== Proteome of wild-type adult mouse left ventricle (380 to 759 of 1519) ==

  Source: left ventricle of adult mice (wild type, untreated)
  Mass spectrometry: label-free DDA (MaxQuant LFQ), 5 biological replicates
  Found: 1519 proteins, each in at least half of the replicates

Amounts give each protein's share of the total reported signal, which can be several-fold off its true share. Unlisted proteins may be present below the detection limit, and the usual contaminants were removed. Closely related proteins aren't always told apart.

Gene name	Protein name	Amount (ppm)	Found in
Ctsd	Cathepsin D	130	5/5
Ppp1r12b	Protein phosphatase 1 regulatory subunit 12B	130	5/5
Ppp1cb	Serine/threonine-protein phosphatase PP1-beta catalytic subunit	130	5/5
Letm1	Mitochondrial proton/calcium exchanger protein	130	5/5
Maob	Amine oxidase [flavin-containing] B	130	5/5
Dnm1l	Dynamin-1-like protein	130	5/5
Apool	MICOS complex subunit Mic27	130	5/5
Hint2	Adenosine 5'-monophosphoramidase HINT2	130	5/5
Plin3	Perilipin-3	130	5/5
Clybl	Citramalyl-CoA lyase, mitochondrial	130	5/5
Canx	Calnexin	130	5/5
Bckdha	2-oxoisovalerate dehydrogenase subunit alpha, mitochondrial	130	5/5
Ppa2	Inorganic pyrophosphatase 2, mitochondrial	130	5/5
Eef1d	Elongation factor 1-delta	120	5/5
Spr	Sepiapterin reductase	120	5/5
Gnb2	Guanine nucleotide-binding protein G(I)/G(S)/G(T) subunit beta-2	120	5/5
Rpsa	Small ribosomal subunit protein uS2	120	5/5
Lmnb1	Lamin-B1	120	5/5
Ak2	Adenylate kinase 2, mitochondrial	120	5/5
Stip1	Stress-induced-phosphoprotein 1	120	5/5
Mtnd5	NADH-ubiquinone oxidoreductase chain 5	120	5/5
Ces1d	Carboxylesterase 1D	120	5/5
Txn	Thioredoxin	120	5/5
Hspb7	Heat shock protein beta-7	120	5/5
Ppif	Peptidyl-prolyl cis-trans isomerase F, mitochondrial	120	5/5
Synpo2l	Synaptopodin 2-like protein	120	5/5
Ddt	D-dopachrome decarboxylase	120	5/5
Ca1	Carbonic anhydrase 1	120	5/5
Rack1	Small ribosomal subunit protein RACK1	120	5/5
Pcbp1	Poly(rC)-binding protein 1	120	5/5
Dysf	Dysferlin	120	5/5
Arhgdia	Rho GDP-dissociation inhibitor 1	120	5/5
Col4a1	Collagen alpha-1(IV) chain	120	5/5
Sptb	Spectrin beta chain, erythrocytic	120	5/5
Cfl2	Cofilin-2	110	5/5
Xirp1	Xin actin-binding repeat-containing protein 1	110	5/5
Rplp2	Large ribosomal subunit protein P2	110	5/5
Adk	Adenosine kinase	110	5/5
Blvrb	Flavin reductase (NADPH)	110	5/5
Kng1	Kininogen-1	110	5/5
Pdlim1	PDZ and LIM domain protein 1	110	5/5
Ndufb6	NADH dehydrogenase [ubiquinone] 1 beta subcomplex subunit 6	110	5/5
Lnpep	Leucyl-cystinyl aminopeptidase	110	5/5
Actn4	Alpha-actinin-4	110	5/5
Npepps	Puromycin-sensitive aminopeptidase	110	5/5
Tpt1	Translationally-controlled tumor protein	110	5/5
Dstn	Destrin	110	5/5
Calm3/Calm2/Calm1/…	Calmodulin-3	110	5/5
Auh	Methylglutaconyl-CoA hydratase, mitochondrial	110	5/5
Bckdhb	2-oxoisovalerate dehydrogenase subunit beta, mitochondrial	110	5/5
Pgm5	Phosphoglucomutase-like protein 5	110	5/5
Hnrnpl	Heterogeneous nuclear ribonucleoprotein L	110	5/5
Smpx	Small muscular protein	110	5/5
Acyp2	Acylphosphatase-2	110	5/5
Ywhab	14-3-3 protein beta/alpha	110	5/5
Fkbp3	Peptidyl-prolyl cis-trans isomerase FKBP3	110	5/5
Eif3a	Eukaryotic translation initiation factor 3 subunit A	110	5/5
Hnrnpu	Heterogeneous nuclear ribonucleoprotein U	110	5/5
Myo18a	Unconventional myosin-XVIIIa	110	5/5
Ndufb7	NADH dehydrogenase [ubiquinone] 1 beta subcomplex subunit 7	110	5/5
Camk2d	Calcium/calmodulin-dependent protein kinase type II subunit delta	110	5/5
Dpysl2	Dihydropyrimidinase-related protein 2	110	5/5
Eef1g	Elongation factor 1-gamma	100	5/5
Gsn	Gelsolin	100	5/5
Eif4a1	Eukaryotic initiation factor 4A-I	100	5/5
Slc8a1	Sodium/calcium exchanger 1	100	5/5
Perm1	PGC-1 and ERR-induced regulator in muscle protein 1	100	5/5
Cyb5a	Cytochrome b5	100	5/5
C1qbp	Complement component 1 Q subcomponent-binding protein, mitochondrial	100	5/5
Mpc1	Mitochondrial pyruvate carrier 1	100	5/5
Me3	NADP-dependent malic enzyme, mitochondrial	100	5/5
Itgb1	Integrin beta-1	100	5/5
Glod4	Glyoxalase domain-containing protein 4	100	5/5
Kif5b	Kinesin-1 heavy chain	100	5/5
Cct3	T-complex protein 1 subunit gamma	99	5/5
Map4	Microtubule-associated protein 4	99	5/5
Ran	GTP-binding nuclear protein Ran	99	5/5
Ube2n	Ubiquitin-conjugating enzyme E2 N	98	5/5
Timm13	Mitochondrial import inner membrane translocase subunit Tim13	98	5/5
Ak3	GTP:AMP phosphotransferase AK3, mitochondrial	98	5/5
Fhl1	Four and a half LIM domains protein 1	97	5/5
Hnrnpa3	Heterogeneous nuclear ribonucleoprotein A3	97	5/5
Fermt2	Fermitin family homolog 2	96	5/5
Dsg2	Desmoglein-2	95	5/5
Ndufa11	NADH dehydrogenase [ubiquinone] 1 alpha subcomplex subunit 11	95	5/5
Nceh1	Neutral cholesterol ester hydrolase 1	95	5/5
Arf1/Arf3/Arf2	ADP-ribosylation factor 1	95	5/5
Afg3l2	Mitochondrial inner membrane m-AAA protease component AFG3L2	94	5/5
Ces1c	Carboxylesterase 1C	94	5/5
Adh5	Alcohol dehydrogenase class-3	94	5/5
Hhatl	Protein-cysteine N-palmitoyltransferase HHAT-like protein	94	5/5
Mpi	Mannose-6-phosphate isomerase	94	5/5
Slmap	Sarcolemmal membrane-associated protein	93	5/5
Myl6	Myosin light polypeptide 6	92	5/5
Vapa	Vesicle-associated membrane protein-associated protein A	92	5/5
Timm44	Mitochondrial import inner membrane translocase subunit TIM44	91	5/5
Nutf2	Nuclear transport factor 2	91	5/5
Ptges2	Prostaglandin E synthase 2	91	5/5
Nexn	Nexilin	91	5/5
Ahcy	Adenosylhomocysteinase	91	5/5
Grpel1	GrpE protein homolog 1, mitochondrial	91	5/5
Cavin4	Caveolae-associated protein 4	91	5/5
Rps4x	Small ribosomal subunit protein eS4	89	5/5
Micos13	MICOS complex subunit MIC13	89	5/5
Cct2	T-complex protein 1 subunit beta	88	5/5
Tagln2	Transgelin-2	87	5/5
Cp	Ceruloplasmin	87	5/5
Fahd1	Oxaloacetate tautomerase FAHD1, mitochondrial	87	5/5
Gja1	Gap junction alpha-1 protein	87	5/5
Ctnna3	Catenin alpha-3	87	5/5
Phpt1	14 kDa phosphohistidine phosphatase	87	5/5
Rab1b	Ras-related protein Rab-1B	87	5/5
Sh3bgr	SH3 domain-binding glutamic acid-rich protein	87	5/5
Acad8	Isobutyryl-CoA dehydrogenase, mitochondrial	87	5/5
Actn1	Alpha-actinin-1	86	5/5
Kpnb1	Importin subunit beta-1	86	5/5
Plg	Plasminogen	86	5/5
Slc16a1	Monocarboxylate transporter 1	85	5/5
Gstk1	Glutathione S-transferase kappa 1	85	5/5
Dst	Dystonin	85	3/5
Sccpdh	Saccharopine dehydrogenase-like oxidoreductase	84	5/5
Fabp5	Fatty acid-binding protein 5	84	5/5
Akr7a2	Aflatoxin B1 aldehyde reductase member 2	84	5/5
Tcp1	T-complex protein 1 subunit alpha	84	5/5
Tubb5	Tubulin beta-5 chain	83	5/5
Txnrd2	Thioredoxin reductase 2, mitochondrial	82	5/5
Cbr1	Carbonyl reductase [NADPH] 1	82	5/5
Tagln	Transgelin	82	5/5
Ube2l3	Ubiquitin-conjugating enzyme E2 L3	82	5/5
Coq5	2-methoxy-6-polyprenyl-1,4-benzoquinol methylase, mitochondrial	82	5/5
Cmya5	Cardiomyopathy-associated protein 5	82	5/5
Cand2	Cullin-associated NEDD8-dissociated protein 2	82	5/5
Gnai2	Guanine nucleotide-binding protein G(i) subunit alpha-2	82	5/5
Rps3	Small ribosomal subunit protein uS3	81	5/5
Scp2	Sterol carrier protein 2	81	5/5
Adipoq	Adiponectin	80	5/5
Gyg1	Glycogenin-1	80	5/5
Rplp0	Large ribosomal subunit protein uL10	80	5/5
Lypla1	Acyl-protein thioesterase 1	79	5/5
Ckb	Creatine kinase B-type	79	5/5
Coq3	Ubiquinone biosynthesis O-methyltransferase, mitochondrial	79	5/5
Idh1	Isocitrate dehydrogenase [NADP] cytoplasmic	78	5/5
Myo1c	Unconventional myosin-Ic	77	5/5
Eprs1	Bifunctional glutamate/proline--tRNA ligase	77	5/5
Mpst	3-mercaptopyruvate sulfurtransferase	77	5/5
Aldh5a1	Succinate-semialdehyde dehydrogenase, mitochondrial	77	5/5
Serpinh1	Serpin H1	77	5/5
Pdk2	[Pyruvate dehydrogenase (acetyl-transferring)] kinase isozyme 2, mitochondrial	77	5/5
Timm9	Mitochondrial import inner membrane translocase subunit Tim9	76	5/5
Adss1	Adenylosuccinate synthetase isozyme 1	76	5/5
Coq6	Ubiquinone biosynthesis monooxygenase COQ6, mitochondrial	76	5/5
Mgst3	Glutathione S-transferase 3, mitochondrial	76	5/5
Alad	Delta-aminolevulinic acid dehydratase	76	5/5
Ank2	Ankyrin-2	75	5/5
Col1a1	Collagen alpha-1(I) chain	75	5/5
Fis1	Mitochondrial fission 1 protein	75	5/5
Lap3	Cytosol aminopeptidase	74	5/5
Vapb	Vesicle-associated membrane protein-associated protein B	74	5/5
Txlnb	Beta-taxilin	73	5/5
Tsfm	Elongation factor Ts, mitochondrial	73	5/5
Ptgr2	Prostaglandin reductase 2	73	5/5
Col4a2	Collagen alpha-2(IV) chain	73	5/5
Usp5	Ubiquitin carboxyl-terminal hydrolase 5	73	5/5
Crip1	Cysteine-rich protein 1	72	5/5
Qdpr	Dihydropteridine reductase	72	5/5
Speg	Striated muscle-specific serine/threonine-protein kinase	72	5/5
Lum	Lumican	72	5/5
Mlycd	Malonyl-CoA decarboxylase, mitochondrial	72	5/5
H1-4	Histone H1.4	71	5/5
Rps3a	Small ribosomal subunit protein eS1	71	5/5
Uchl3/Uchl4	Ubiquitin carboxyl-terminal hydrolase isozyme L3	71	5/5
Lpl	Lipoprotein lipase	70	5/5
Chchd2	Coiled-coil-helix-coiled-coil-helix domain-containing protein 2	70	5/5
Col15a1	Collagen alpha-1(XV) chain	70	5/5
Clic4	Chloride intracellular channel protein 4	70	5/5
Rps8	Small ribosomal subunit protein eS8	69	5/5
Rps14	Small ribosomal subunit protein uS11	69	5/5
Atad1	Outer mitochondrial transmembrane helix translocase	69	5/5
Cct8	T-complex protein 1 subunit theta	69	5/5
Gmpr	GMP reductase 1	69	5/5
Nt5c3a	Cytosolic 5'-nucleotidase 3A	69	5/5
Lama4	Laminin subunit alpha-4	69	5/5
Cct6a	T-complex protein 1 subunit zeta	69	5/5
Msra	Mitochondrial peptide methionine sulfoxide reductase	68	5/5
Rplp1	Large ribosomal subunit protein P1	68	5/5
Nrap	Nebulin-related-anchoring protein	68	5/5
Bdh1	D-beta-hydroxybutyrate dehydrogenase, mitochondrial	68	5/5
Rps7	Small ribosomal subunit protein eS7	67	5/5
Psmd2	26S proteasome non-ATPase regulatory subunit 2	66	5/5
Psme1	Proteasome activator complex subunit 1	66	5/5
Hnrnph2	Heterogeneous nuclear ribonucleoprotein H2	66	5/5
Cyb5r3	NADH-cytochrome b5 reductase 3	66	5/5
Hsp90aa1	Heat shock protein HSP 90-alpha	66	5/5
Akr1b8	Aldose reductase-related protein 2	66	5/5
Grhpr	Glyoxylate reductase/hydroxypyruvate reductase	65	5/5
Rps12	Small ribosomal subunit protein eS12	65	5/5
Clu	Clusterin	65	5/5
Ilk	Scaffold protein ILK	65	5/5
Dnaja2	DnaJ homolog subfamily A member 2	64	5/5
Nfs1	Cysteine desulfurase	64	5/5
Pgls	6-phosphogluconolactonase	64	5/5
Abcb8	Mitochondrial potassium channel ATP-binding subunit	64	5/5
Sdr39u1	Epimerase family protein SDR39U1	63	5/5
Gfm1	Elongation factor G, mitochondrial	63	5/5
Cap2	Adenylyl cyclase-associated protein 2	63	5/5
Clip1	CAP-Gly domain-containing linker protein 1	63	5/5
Apobec2	C->U-editing enzyme APOBEC-2	63	5/5
Cct5	T-complex protein 1 subunit epsilon	63	5/5
Fn1	Fibronectin	62	5/5
Ctnnb1	Catenin beta-1	62	5/5
Serbp1	SERPINE1 mRNA-binding protein 1	61	5/5
Rtn4ip1	NAD(P)H oxidoreductase RTN4IP1, mitochondrial	61	5/5
Hnrnpm	Heterogeneous nuclear ribonucleoprotein M	61	5/5
Pmpca	Mitochondrial-processing peptidase subunit alpha	61	5/5
Ppp2ca/Ppp2cb	Serine/threonine-protein phosphatase 2A catalytic subunit alpha isoform	61	5/5
Nit2	Omega-amidase NIT2	60	5/5
Vps35	Vacuolar protein sorting-associated protein 35	60	5/5
Apoh	Beta-2-glycoprotein 1	60	5/5
Ncl	Nucleolin	60	5/5
Mtfp1	Mitochondrial fission process protein 1	59	5/5
Rps18	Small ribosomal subunit protein uS13	59	5/5
Bphl	Serine hydrolase BPHL	59	5/5
Acot9/Acot10	Acyl-coenzyme A thioesterase 9, mitochondrial	59	5/5
Micos10	MICOS complex subunit Mic10	58	5/5
Nid2	Nidogen-2	58	5/5
Ywhah	14-3-3 protein eta	58	5/5
Synpo2	Synaptopodin-2	58	5/5
Nppa	Natriuretic peptides A	58	5/5
Ybx1	Y-box-binding protein 1	58	5/5
Col6a6	Collagen alpha-6(VI) chain	58	5/5
Ap1b1	AP-1 complex subunit beta-1	58	5/5
Itga7	Integrin alpha-7	58	5/5
Hspb8	Heat shock protein beta-8	58	5/5
Mylk3	Myosin light chain kinase 3	57	5/5
Ctsb	Cathepsin B	57	5/5
Adsl	Adenylosuccinate lyase	57	5/5
Rab11b/Rab11a	Ras-related protein Rab-11B	57	5/5
Sirt5	NAD-dependent protein deacylase sirtuin-5, mitochondrial	57	5/5
Dnpep	Aspartyl aminopeptidase	56	5/5
Cav3	Caveolin-3	56	5/5
Naxe	NAD(P)H-hydrate epimerase	56	5/5
Psmb5	Proteasome subunit beta type-5	56	5/5
Myh11	Myosin-11	56	5/5
Acaa1a/Acaa1b	3-ketoacyl-CoA thiolase A, peroxisomal	55	5/5
Cct4	T-complex protein 1 subunit delta	55	5/5
Pacsin2	Protein kinase C and casein kinase substrate in neurons protein 2	55	5/5
Aimp1	Aminoacyl tRNA synthase complex-interacting multifunctional protein 1	55	5/5
Fahd2a	Oxaloacetate tautomerase Fahd2a, mitochondrial	55	5/5
Serpinb6	Serpin B6	55	5/5
Aqp1	Aquaporin-1	54	5/5
Pdcd6ip	Programmed cell death 6-interacting protein	54	5/5
Psmd11	26S proteasome non-ATPase regulatory subunit 11	54	5/5
Sfpq	Splicing factor, proline- and glutamine-rich	54	5/5
Jph2	Junctophilin-2	54	5/5
Cap1	Adenylyl cyclase-associated protein 1	54	5/5
Nqo1	NAD(P)H dehydrogenase [quinone] 1	53	5/5
Sgcd	Delta-sarcoglycan	53	5/5
Dag1	Dystroglycan 1	53	5/5
Gpd1	Glycerol-3-phosphate dehydrogenase [NAD(+)], cytoplasmic	53	5/5
Gsta4	Glutathione S-transferase A4	53	5/5
Myl9	Myosin regulatory light polypeptide 9	52	5/5
Sgca	Alpha-sarcoglycan	52	5/5
Rtcb	RNA-splicing ligase RtcB homolog	52	5/5
Myot	Myotilin	52	4/5
Psma5	Proteasome subunit alpha type-5	52	5/5
Cox7a2l	Cytochrome c oxidase subunit 7A2-like, mitochondrial	52	5/5
Dglucy	D-glutamate cyclase, mitochondrial	51	5/5
Gdi1	Rab GDP dissociation inhibitor alpha	51	5/5
Taldo1	Transaldolase	51	5/5
Mavs	Mitochondrial antiviral-signaling protein	51	5/5
Lmod2	Leiomodin-2	51	5/5
Rps20	Small ribosomal subunit protein uS10	51	5/5
Gpd1l	Glycerol-3-phosphate dehydrogenase 1-like protein	50	5/5
Klhl41	Kelch-like protein 41	50	5/5
Hmgcl	Hydroxymethylglutaryl-CoA lyase, mitochondrial	50	5/5
Slc4a1	Band 3 anion transport protein	50	5/5
Serpinc1	Antithrombin-III	50	5/5
Txnl1	Thioredoxin-like protein 1	50	5/5
Ociad1	OCIA domain-containing protein 1	50	5/5
Mrpl12	Large ribosomal subunit protein bL12m	50	5/5
Tomm22	Mitochondrial import receptor subunit TOM22 homolog	50	5/5
Hsd17b4	Peroxisomal multifunctional enzyme type 2	50	5/5
Gstz1	Maleylacetoacetate isomerase	49	5/5
Bcam	Basal cell adhesion molecule	49	5/5
Ube2v1/Ube2v2	Ubiquitin-conjugating enzyme E2 variant 1	49	5/5
Rac1/Rac3/Rac2	Ras-related C3 botulinum toxin substrate 1	49	5/5
Gbe1	1,4-alpha-glucan-branching enzyme	49	5/5
Rpl4	Large ribosomal subunit protein uL4	48	5/5
Actr3	Actin-related protein 3	48	5/5
Thop1	Thimet oligopeptidase	48	4/5
Rpl23a	Large ribosomal subunit protein uL23	48	5/5
Plpbp	Pyridoxal phosphate homeostasis protein	47	5/5
Sqor	Sulfide:quinone oxidoreductase, mitochondrial	47	5/5
Anp32a	Acidic leucine-rich nuclear phosphoprotein 32 family member A	47	5/5
Rap1a	Ras-related protein Rap-1A	47	5/5
Prkaca	cAMP-dependent protein kinase catalytic subunit alpha	47	5/5
Tfam	Transcription factor A, mitochondrial	47	5/5
Sgcb	Beta-sarcoglycan	47	5/5
Nherf2	Na(+)/H(+) exchange regulatory cofactor NHE-RF2	47	5/5
Fth1	Ferritin heavy chain	47	5/5
Rpl5	Large ribosomal subunit protein uL18	47	5/5
Eef1b	Elongation factor 1-beta	47	5/5
Tcap	Telethonin	47	5/5
Fkbp4	Peptidyl-prolyl cis-trans isomerase FKBP4	47	5/5
Tmem65	Transmembrane protein 65	47	5/5
Art3	Ecto-ADP-ribosyltransferase 3	46	5/5
Pacsin3	Protein kinase C and casein kinase II substrate protein 3	46	5/5
Ppa1	Inorganic pyrophosphatase	46	5/5
Aldh1l2	Mitochondrial 10-formyltetrahydrofolate dehydrogenase	46	5/5
Pc	Pyruvate carboxylase, mitochondrial	46	5/5
Psmc3	26S proteasome regulatory subunit 6A	46	5/5
Esd	S-formylglutathione hydrolase	45	5/5
Atox1	Copper transport protein ATOX1	45	5/5
Comt	Catechol O-methyltransferase	45	5/5
Tkt	Transketolase	45	5/5
Asrgl1	Isoaspartyl peptidase/L-asparaginase	45	5/5
Psma7	Proteasome subunit alpha type-7	45	5/5
Cct7	T-complex protein 1 subunit eta	45	5/5
Rdx	Radixin	45	5/5
Gart	Trifunctional purine biosynthetic protein adenosine-3	45	5/5
Prkar2a	cAMP-dependent protein kinase type II-alpha regulatory subunit	44	5/5
Gcdh	Glutaryl-CoA dehydrogenase, mitochondrial	44	5/5
Rps2	Small ribosomal subunit protein uS5	44	5/5
Ckap4	Cytoskeleton-associated protein 4	44	5/5
Mlip	Muscular LMNA-interacting protein	44	5/5
Rtn2	Reticulon-2	43	5/5
Rpl12	Large ribosomal subunit protein uL11	43	5/5
Pitrm1	Presequence protease, mitochondrial	43	5/5
Rpl13	Large ribosomal subunit protein eL13	43	5/5
Mtnd1	NADH-ubiquinone oxidoreductase chain 1	43	5/5
Dcn	Decorin	43	5/5
Mgll	Monoglyceride lipase	43	5/5
Tomm40	Mitochondrial import receptor subunit TOM40 homolog	43	5/5
Calu	Calumenin	42	5/5
Atp1a2/Atp1a3	Sodium/potassium-transporting ATPase subunit alpha-2	42	5/5
Palld	Palladin	42	5/5
Psmc4	26S proteasome regulatory subunit 6B	42	5/5
Rras2	Ras-related protein R-Ras2	42	5/5
Ethe1	Persulfide dioxygenase ETHE1, mitochondrial	42	5/5
Nsfl1c	NSFL1 cofactor p47	42	5/5
Rab6a/Rab6b	Ras-related protein Rab-6A	42	4/5
Slirp	SRA stem-loop-interacting RNA-binding protein, mitochondrial	42	5/5
Mecr	Enoyl-[acyl-carrier-protein] reductase, mitochondrial	41	5/5
Psmb6	Proteasome subunit beta type-6	41	5/5
Psmc2	26S proteasome regulatory subunit 7	41	5/5
St13	Hsc70-interacting protein	41	5/5
Dctn2	Dynactin subunit 2	41	5/5
Rhoa	Transforming protein RhoA	41	5/5
Abracl	Costars family protein ABRACL	41	5/5
Atad3a	ATPase family AAA domain-containing protein 3A	41	5/5
Fech	Ferrochelatase, mitochondrial	40	5/5
Rab7a	Ras-related protein Rab-7a	40	5/5
Timm8a1	Mitochondrial import inner membrane translocase subunit Tim8 A	40	5/5
Rsu1	Ras suppressor protein 1	40	5/5
Tango2	Transport and Golgi organization 2 homolog	40	5/5
Unc45b	Protein unc-45 homolog B	40	5/5
Ddx3x/D1Pas1/Ddx3y	ATP-dependent RNA helicase DDX3X	40	5/5
Glrx3	Glutaredoxin-3	40	5/5
Txn2	Thioredoxin, mitochondrial	40	5/5
Cmbl	Carboxymethylenebutenolidase homolog	40	5/5
Nap1l4	Nucleosome assembly protein 1-like 4	40	5/5
Pafah1b1	Platelet-activating factor acetylhydrolase IB subunit beta	40	5/5
D2hgdh	D-2-hydroxyglutarate dehydrogenase, mitochondrial	39	5/5
Ddx1	ATP-dependent RNA helicase DDX1	39	5/5
Psma4	Proteasome subunit alpha type-4	39	5/5
Rab10	Ras-related protein Rab-10	39	5/5
Dtna	Dystrobrevin alpha	39	5/5
Mrrf	Ribosome-recycling factor, mitochondrial	39	5/5
Msrb2	Methionine-R-sulfoxide reductase B2, mitochondrial	39	5/5
Rps19	Small ribosomal subunit protein eS19	39	5/5
Eif4a2	Eukaryotic initiation factor 4A-II	39	5/5
Psma6	Proteasome subunit alpha type-6	39	5/5
Me1	NADP-dependent malic enzyme	39	5/5
Ak4	Adenylate kinase 4, mitochondrial	39	5/5
Tpm2	Tropomyosin beta chain	38	5/5
Elob	Elongin-B	38	5/5
Fxr1	RNA-binding protein FXR1	38	5/5
Psmd3	26S proteasome non-ATPase regulatory subunit 3	38	5/5
G3bp1	Ras GTPase-activating protein-binding protein 1	38	5/5
Psmb4	Proteasome subunit beta type-4	38	5/5